== Danio rerio sigmar1 Sigma non-opioid intracellular receptor 1 ==

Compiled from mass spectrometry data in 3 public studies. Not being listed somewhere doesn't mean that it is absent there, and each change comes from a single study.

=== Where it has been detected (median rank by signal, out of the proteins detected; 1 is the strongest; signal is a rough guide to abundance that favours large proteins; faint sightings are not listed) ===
• gastrointestinal tract | no. 730 of 1700 (1 study)
• endothelial cells | no. 930 of 2000 (1 study)
• liver | no. 3100 of 5200 (1 study)